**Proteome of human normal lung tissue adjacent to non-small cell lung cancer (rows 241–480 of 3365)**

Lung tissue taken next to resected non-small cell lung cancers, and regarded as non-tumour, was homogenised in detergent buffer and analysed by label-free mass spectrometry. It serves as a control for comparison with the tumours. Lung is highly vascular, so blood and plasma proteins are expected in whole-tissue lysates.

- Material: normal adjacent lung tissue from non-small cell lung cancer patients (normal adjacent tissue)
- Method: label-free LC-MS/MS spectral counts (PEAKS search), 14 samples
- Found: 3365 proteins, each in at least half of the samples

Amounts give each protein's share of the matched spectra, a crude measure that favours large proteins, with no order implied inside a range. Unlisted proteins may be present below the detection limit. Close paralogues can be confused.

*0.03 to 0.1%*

| Gene | Protein id | Description |
| --- | --- | --- |
| ABCA3 | Q99758 | Phospholipid-transporting ATPase ABCA3 |
| ACADVL | P49748 | Very long-chain specific acyl-CoA dehydrogenase, mitochondrial |
| ACAT1 | P24752 | Acetyl-CoA acetyltransferase, mitochondrial |
| ACE | P12821 | Angiotensin-converting enzyme |
| ACLY | P53396 | ATP-citrate synthase |
| ACO1 | P21399 | Cytoplasmic aconitate hydratase |
| ACTG1 | P63261 | Actin, cytoplasmic 2 |
| ACTR1A | P61163 | Alpha-centractin |
| ACTR2 | P61160 | Actin-related protein 2 |
| ADD1 | P35611 | Alpha-adducin |
| AK1 | P00568 | Adenylate kinase isoenzyme 1 |
| AKR1A1 | P14550 | Aldo-keto reductase family 1 member A1 |
| AKR1B1 | P15121 | Aldo-keto reductase family 1 member B1 |
| AMBP | P02760 | Protein AMBP |
| AP2A2 | O94973 | AP-2 complex subunit alpha-2 |
| APCS | P02743 | Serum amyloid P-component |
| APOA4 | P06727 | Apolipoprotein A-IV |
| APOH | P02749 | Beta-2-glycoprotein 1 |
| ARF4 | P18085 | ADP-ribosylation factor 4 |
| ARHGAP1 | Q07960 | Rho GTPase-activating protein 1 |
| ARPC1B | O15143 | Actin-related protein 2/3 complex subunit 1B |
| ARPC2 | O15144 | Actin-related protein 2/3 complex subunit 2 |
| ASAH1 | Q13510 | Acid ceramidase |
| ATIC | P31939 | Bifunctional purine biosynthesis protein ATIC |
| ATL3 | Q6DD88 | Atlastin-3 |
| ATP2A2 | P16615 | Sarcoplasmic/endoplasmic reticulum calcium ATPase 2 |
| ATP2B4 | P23634 | Plasma membrane calcium-transporting ATPase 4 |
| ATP6V1A | P38606 | V-type proton ATPase catalytic subunit A |
| AZGP1 | P25311 | Zinc-alpha-2-glycoprotein |
| BGN | P21810 | Biglycan |
| C1R | P00736 | Complement C1r subcomponent |
| C7 | P10643 | Complement component C7 |
| C9 | P02748 | Complement component C9 |
| CA3 | P07451 | Carbonic anhydrase 3 |
| CALD1 | Q05682 | Caldesmon |
| CAPG | P40121 | Macrophage-capping protein |
| CAPZA1 | P52907 | F-actin-capping protein subunit alpha-1 |
| CAPZA2 | P47755 | F-actin-capping protein subunit alpha-2 |
| CAST | P20810 | Calpastatin |
| CBR1 | P16152 | Carbonyl reductase [NADPH] 1 |
| CCT2 | P78371 | T-complex protein 1 subunit beta |
| CCT3 | P49368 | T-complex protein 1 subunit gamma |
| CCT4 | P50991 | T-complex protein 1 subunit delta |
| CCT7 | Q99832 | T-complex protein 1 subunit eta |
| CCT8 | P50990 | T-complex protein 1 subunit theta |
| CDC42 | P60953 | Cell division control protein 42 homolog |
| CFI | P05156 | Complement factor I |
| CKAP4 | Q07065 | Cytoskeleton-associated protein 4 |
| CKB | P12277 | Creatine kinase B-type |
| CLIC2 | O15247 | Chloride intracellular channel protein 2 |
| CLIC4 | Q9Y696 | Chloride intracellular channel protein 4 |
| CLIC5 | Q9NZA1 | Chloride intracellular channel protein 5 |
| CLU | P10909 | Clusterin |
| CNN1 | P51911 | Calponin-1 |
| COL6A2 | P12110 | Collagen alpha-2(VI) chain |
| COL6A6 | A6NMZ7 | Collagen alpha-6(VI) chain |
| COMT | P21964 | Catechol O-methyltransferase |
| COPB2 | P35606 | Coatomer subunit beta' |
| CSRP1 | P21291 | Cysteine and glycine-rich protein 1 |
| CSTB | P04080 | Cystatin-B |
| CTNND1 | O60716 | Catenin delta-1 |
| CTSC | P53634 | Dipeptidyl peptidase 1 |
| CYFIP1 | Q7L576 | Cytoplasmic FMR1-interacting protein 1 |
| DCN | P07585 | Decorin |
| DDB1 | Q16531 | DNA damage-binding protein 1 |
| DDX1 | Q92499 | ATP-dependent RNA helicase DDX1 |
| DDX39B | Q13838 | Spliceosome RNA helicase DDX39B |
| DNM2 | P50570 | Dynamin-2 |
| DNPEP | Q9ULA0 | Aspartyl aminopeptidase |
| DYSF | O75923 | Dysferlin |
| EEA1 | Q15075 | Early endosome antigen 1 |
| EEF1D | P29692 | Elongation factor 1-delta |
| EEF1G | P26641 | Elongation factor 1-gamma |
| EFEMP1 | Q12805 | EGF-containing fibulin-like extracellular matrix protein 1 |
| EHD4 | Q9H223 | EH domain-containing protein 4 |
| EIF3A | Q14152 | Eukaryotic translation initiation factor 3 subunit A |
| EIF4A1 | P60842 | Eukaryotic initiation factor 4A-I |
| EIF5A | P63241 | Eukaryotic translation initiation factor 5A-1 |
| EPB42 | P16452 | Protein 4.2 |
| ERAP1 | Q9NZ08 | Endoplasmic reticulum aminopeptidase 1 |
| ESD | P10768 | S-formylglutathione hydrolase |
| EZR | P15311 | Ezrin |
| FABP5 | Q01469 | Fatty acid-binding protein 5 |
| FBLN2 | P98095 | Fibulin-2 |
| FERMT3 | Q86UX7 | Fermitin family homolog 3 |
| FH | P07954 | Fumarate hydratase, mitochondrial |
| FHL1 | Q13642 | Four and a half LIM domains protein 1 |
| FKBP1A | P62942 | Peptidyl-prolyl cis-trans isomerase FKBP1A |
| FLII | Q13045 | Protein flightless-1 homolog |
| G6PD | P11413 | Glucose-6-phosphate 1-dehydrogenase |
| GCN1 | Q92616 | Stalled ribosome sensor GCN1 |
| GDI1 | P31150 | Rab GDP dissociation inhibitor alpha |
| GLUD1 | P00367 | Glutamate dehydrogenase 1, mitochondrial |
| GNB2 | P62879 | Guanine nucleotide-binding protein G(I)/G(S)/G(T) subunit beta-2 |
| GSR | P00390 | Glutathione reductase, mitochondrial |
| GSTO1 | P78417 | Glutathione S-transferase omega-1 |
| HBG1 | P69891 | Hemoglobin subunit gamma-1 |
| HDGF | P51858 | Hepatoma-derived growth factor |
| HDLBP | Q00341 | Vigilin |
| HK1 | P19367 | Hexokinase-1 |
| HLA-A | P04439 | HLA class I histocompatibility antigen, A alpha chain |
| HLA-DRA | P01903 | HLA class II histocompatibility antigen, DR alpha chain |
| HNRNPA1 | P09651 | Heterogeneous nuclear ribonucleoprotein A1 |
| HNRNPA3 | P51991 | Heterogeneous nuclear ribonucleoprotein A3 |
| HNRNPL | P14866 | Heterogeneous nuclear ribonucleoprotein L |
| HNRNPU | Q00839 | Heterogeneous nuclear ribonucleoprotein U |
| HNRNPUL2 | Q1KMD3 | Heterogeneous nuclear ribonucleoprotein U-like protein 2 |
| HSPB1 | P04792 | Heat shock protein beta-1 |
| HUWE1 | Q7Z6Z7 | E3 ubiquitin-protein ligase HUWE1 |
| HYOU1 | Q9Y4L1 | Hypoxia up-regulated protein 1 |
| IDH1 | O75874 | Isocitrate dehydrogenase [NADP] cytoplasmic |
| IDH2 | P48735 | Isocitrate dehydrogenase [NADP], mitochondrial |
| IGHG1 | P01857 | Immunoglobulin heavy constant gamma 1 |
| ILF3 | Q12906 | Interleukin enhancer-binding factor 3 |
| ILK | Q13418 | Scaffold protein ILK |
| IPO5 | O00410 | Importin-5 |
| ITGA1 | P56199 | Integrin alpha-1 |
| KANK2 | Q63ZY3 | KN motif and ankyrin repeat domain-containing protein 2 |
| KCTD12 | Q96CX2 | BTB/POZ domain-containing protein KCTD12 |
| KHSRP | Q92945 | Far upstream element-binding protein 2 |
| KIF5B | P33176 | Kinesin-1 heavy chain |
| KNG1 | P01042 | Kininogen-1 |
| KPNB1 | Q14974 | Importin subunit beta-1 |
| KRT10 | P13645 | Keratin, type I cytoskeletal 10 |
| KRT9 | P35527 | Keratin, type I cytoskeletal 9 |
| LAMC1 | P11047 | Laminin subunit gamma-1 |
| LGALS1 | P09382 | Galectin-1 |
| LIMCH1 | Q9UPQ0 | LIM and calponin homology domains-containing protein 1 |
| LMAN1 | P49257 | Protein ERGIC-53 |
| LMNB1 | P20700 | Lamin-B1 |
| LRPPRC | P42704 | Leucine-rich PPR motif-containing protein, mitochondrial |
| MAOA | P21397 | Amine oxidase [flavin-containing] A |
| MAOB | P27338 | Amine oxidase [flavin-containing] B |
| MAP4 | P27816 | Microtubule-associated protein 4 |
| MAPK1 | P28482 | Mitogen-activated protein kinase 1 |
| MCAM | P43121 | Cell surface glycoprotein MUC18 |
| MDH1 | P40925 | Malate dehydrogenase, cytoplasmic |
| MDH2 | P40926 | Malate dehydrogenase, mitochondrial |
| MPO | P05164 | Myeloperoxidase |
| MRC1 | P22897 | Macrophage mannose receptor 1 |
| MYH10 | P35580 | Myosin-10 |
| MYL9 | P24844 | Myosin regulatory light polypeptide 9 |
| NAMPT | P43490 | Nicotinamide phosphoribosyltransferase |
| NAPA | P54920 | Alpha-soluble NSF attachment protein |
| NCL | P19338 | Nucleolin |
| NDRG1 | Q92597 | Protein NDRG1 |
| NDUFS1 | P28331 | NADH-ubiquinone oxidoreductase 75 kDa subunit, mitochondrial |
| NES | P48681 | Nestin |
| NIBAN2 | Q96TA1 | Protein Niban 2 |
| NME1 | P15531 | Nucleoside diphosphate kinase A |
| NNT | Q13423 | NAD(P) transhydrogenase, mitochondrial |
| PALLD | Q8WX93 | Palladin |
| PALM2AKAP2 | Q9Y2D5 | PALM2-AKAP2 fusion protein |
| PARK7 | Q99497 | Parkinson disease protein 7 |
| PARP1 | P09874 | Poly [ADP-ribose] polymerase 1 |
| PCBP1 | Q15365 | Poly(rC)-binding protein 1 |
| PCYOX1 | Q9UHG3 | Prenylcysteine oxidase 1 |
| PDIA6 | Q15084 | Protein disulfide-isomerase A6 |
| PDLIM1 | O00151 | PDZ and LIM domain protein 1 |
| PEBP1 | P30086 | Phosphatidylethanolamine-binding protein 1 |
| PECAM1 | P16284 | Platelet endothelial cell adhesion molecule |
| PFKL | P17858 | ATP-dependent 6-phosphofructokinase, liver type |
| PGAM1 | P18669 | Phosphoglycerate mutase 1 |
| PGD | P52209 | 6-phosphogluconate dehydrogenase, decarboxylating |
| PGM1 | P36871 | Phosphoglucomutase-1 |
| PGM2 | Q96G03 | Phosphopentomutase |
| PGM5 | Q15124 | Phosphoglucomutase-like protein 5 |
| PHB1 | P35232 | Prohibitin 1 |
| PHB2 | Q99623 | Prohibitin-2 |
| PIGR | P01833 | Polymeric immunoglobulin receptor |
| PLIN3 | O60664 | Perilipin-3 |
| PPIB | P23284 | Peptidyl-prolyl cis-trans isomerase B |
| PRDX5 | P30044 | Peroxiredoxin-5, mitochondrial |
| PRKAR2A | P13861 | cAMP-dependent protein kinase type II-alpha regulatory subunit |
| PRPF8 | Q6P2Q9 | Pre-mRNA-processing-splicing factor 8 |
| PSMA1 | P25786 | Proteasome subunit alpha type-1 |
| PSMC3 | P17980 | 26S proteasome regulatory subunit 6A |
| PSMD1 | Q99460 | 26S proteasome non-ATPase regulatory subunit 1 |
| PSMD2 | Q13200 | 26S proteasome non-ATPase regulatory subunit 2 |
| PSME2 | Q9UL46 | Proteasome activator complex subunit 2 |
| PTBP1 | P26599 | Polypyrimidine tract-binding protein 1 |
| PTPRC | P08575 | Receptor-type tyrosine-protein phosphatase C |
| PYGL | P06737 | Glycogen phosphorylase, liver form |
| RAB7A | P51149 | Ras-related protein Rab-7a |
| RACK1 | P63244 | Small ribosomal subunit protein RACK1 |
| RHOA | P61586 | Transforming protein RhoA |
| ROCK2 | O75116 | Rho-associated protein kinase 2 |
| RPLP0 | P05388 | Large ribosomal subunit protein uL10 |
| RPN2 | P04844 | Dolichyl-diphosphooligosaccharide--protein glycosyltransferase subunit 2 |
| RPS3 | P23396 | Small ribosomal subunit protein uS3 |
| RPSA | P08865 | Small ribosomal subunit protein uS2 |
| RRAS | P10301 | Ras-related protein R-Ras |
| RTN4 | Q9NQC3 | Reticulon-4 |
| S100A4 | P26447 | Protein S100-A4 |
| S100A6 | P06703 | Protein S100-A6 |
| SDHA | P31040 | Succinate dehydrogenase [ubiquinone] flavoprotein subunit, mitochondrial |
| SEPTIN11 | Q9NVA2 | Septin-11 |
| SEPTIN2 | Q15019 | Septin-2 |
| SEPTIN7 | Q16181 | Septin-7 |
| SEPTIN9 | Q9UHD8 | Septin-9 |
| SERPINB1 | P30740 | Leukocyte elastase inhibitor |
| SERPINB6 | P35237 | Serpin B6 |
| SERPING1 | P05155 | Plasma protease C1 inhibitor |
| SF3B1 | O75533 | Splicing factor 3B subunit 1 |
| SF3B3 | Q15393 | Splicing factor 3B subunit 3 |
| SFTPB | P07988 | Pulmonary surfactant-associated protein B |
| SNRNP200 | O75643 | U5 small nuclear ribonucleoprotein 200 kDa helicase |
| SQOR | Q9Y6N5 | Sulfide:quinone oxidoreductase, mitochondrial |
| SSB | P05455 | Lupus La protein |
| STAT1 | P42224 | Signal transducer and activator of transcription 1-alpha/beta |
| STAT3 | P40763 | Signal transducer and activator of transcription 3 |
| STIP1 | P31948 | Stress-induced-phosphoprotein 1 |
| SYNCRIP | O60506 | Heterogeneous nuclear ribonucleoprotein Q |
| TALDO1 | P37837 | Transaldolase |
| TCP1 | P17987 | T-complex protein 1 subunit alpha |
| TJP1 | Q07157 | Tight junction protein 1 |
| TMEM43 | Q9BTV4 | Transmembrane protein 43 |
| TNKS1BP1 | Q9C0C2 | 182 kDa tankyrase-1-binding protein |
| TPM1 | P09493 | Tropomyosin alpha-1 chain |
| TPM4 | P67936 | Tropomyosin alpha-4 chain |
| TPP2 | P29144 | Tripeptidyl-peptidase 2 |
| TRIM28 | Q13263 | Transcription intermediary factor 1-beta |
| TUBA1A | Q71U36 | Tubulin alpha-1A chain |
| TUBB4B | P68371 | Tubulin beta-4B chain |
| TUBB6 | Q9BUF5 | Tubulin beta-6 chain |
| TUFM | P49411 | Elongation factor Tu, mitochondrial |
| TXN | P10599 | Thioredoxin |
| TYMP | P19971 | Thymidine phosphorylase |
| UGP2 | Q16851 | UTP--glucose-1-phosphate uridylyltransferase |
| UQCRC1 | P31930 | Cytochrome b-c1 complex subunit 1, mitochondrial |
| UQCRC2 | P22695 | Cytochrome b-c1 complex subunit 2, mitochondrial |
| USP14 | P54578 | Ubiquitin carboxyl-terminal hydrolase 14 |
| USP5 | P45974 | Ubiquitin carboxyl-terminal hydrolase 5 |
| VARS1 | P26640 | Valine--tRNA ligase |
| VDAC2 | P45880 | Non-selective voltage-gated ion channel VDAC2 |
| VPS13C | Q709C8 | Intermembrane lipid transfer protein VPS13C |
| VPS35 | Q96QK1 | Vacuolar protein sorting-associated protein 35 |
| XPO1 | O14980 | Exportin-1 |
| YWHAB | P31946 | 14-3-3 protein beta/alpha |
| ZYX | Q15942 | Zyxin |